**CAT2, Carnitine O-acetyltransferase, mitochondrial in Saccharomyces cerevisiae [P32796]**

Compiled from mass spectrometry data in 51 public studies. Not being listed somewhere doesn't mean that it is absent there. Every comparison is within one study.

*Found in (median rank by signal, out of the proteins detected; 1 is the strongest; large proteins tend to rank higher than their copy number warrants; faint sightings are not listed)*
meiotic cells — no. 57 of 2600 (1 study)
colonies — no. 760 of 2500 (1 study)
cultured cells — no. 840 of 3000 (38 studies, middle half 340 to 1300)
yeast bread (Triticum aestivum with Saccharomyces cerevisiae) — no. 900 of 1400 (1 study)

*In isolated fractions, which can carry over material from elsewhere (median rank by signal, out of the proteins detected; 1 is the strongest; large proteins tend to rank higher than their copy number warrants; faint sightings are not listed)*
cultured cells, mitochondria — no. 80 of 2600 (5 studies, 48 to 260)

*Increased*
stationary phase vs logarithmic phase, both in YPD medium, in Saccharomyces cerevisiae cells: quantified only in YPD stationary (n=2)
5 h vs 0 h in sporulation medium, in diploid SK1 budding yeast cells: 1.6x (n=3)
10 h vs 0 h in sporulation medium, in diploid SK1 budding yeast cells: 1.6x (n=3)
ubc4 deletion vs wild type, in exponentially growing Saccharomyces cerevisiae W303 cells in YEPD medium at 25 °C: 1.5x (n=3)
2 h glycerol at 37°C vs glucose, wild type, in Saccharomyces cerevisiae BY4741 cells: 2.7x (n=4)
oleate vs glucose as carbon source, in whole cells of Saccharomyces cerevisiae strain BY4741: 17x (n=4)
prior heat shock vs no heat shock, 20 h glucose starvation, in haploid Saccharomyces cerevisiae cells grown in SCD medium: 1.6x (n=4)

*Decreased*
nitrogen limitation (C/N 30) vs carbon limitation, in Saccharomyces cerevisiae chemostat cultures at dilution rate 0.2 per hour: 5.3x (n=2)
nitrogen limitation (C/N 50) vs carbon limitation, in Saccharomyces cerevisiae chemostat cultures at dilution rate 0.2 per hour: 6.9x (n=2)
nitrogen limitation (C/N 115) vs carbon limitation, in Saccharomyces cerevisiae chemostat cultures at dilution rate 0.2 per hour: 8.1x (n=2)
12 °C vs 30 °C, in Saccharomyces cerevisiae bioethanol strain Ethanol Red grown in anaerobic glucose-limited chemostats: 2.4x (n=3)
Zeocin vs untreated, in wild-type cells, in chromatin fraction of alpha-factor G1-arrested Saccharomyces cerevisiae cells: 1.5x (n=3)
2 h recovery vs YPE growth, wild type, in Saccharomyces cerevisiae cells: 1.7x (n=3)
PMR1 deletion vs wild type, in Saccharomyces cerevisiae cells grown on synthetic minimal glucose medium for 24 h: 1.4x (n=3)
pho81 deletion vs wild type, both under phosphate starvation, in Saccharomyces cerevisiae W303-derived yeast cells: 2.9x (n=3)
atg13 pho81 double deletion vs wild type, both under phosphate starvation, in Saccharomyces cerevisiae W303-derived yeast cells: 4x (n=3)
atg13 deletion vs wild type, both under nitrogen starvation, in Saccharomyces cerevisiae W303-derived yeast cells: 4.4x (n=3)
atg13 pho81 double deletion vs wild type, both under nitrogen starvation, in Saccharomyces cerevisiae W303-derived yeast cells: 6x (n=3)
antimycin A vs no antimycin A, 20 h glucose starvation, in haploid Saccharomyces cerevisiae cells grown in SCD medium: 4.6x (n=4)
37 °C vs 23 °C in wild type, in mitochondria isolated from Saccharomyces cerevisiae YPH499 cells: 1.7x (n=4)

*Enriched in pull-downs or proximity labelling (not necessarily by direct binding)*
HA-Gid11 pull-down vs untagged control, cells grown on ethanol, in anti-HA pull-downs from Saccharomyces cerevisiae cells grown on ethanol: 2.9x (n=4)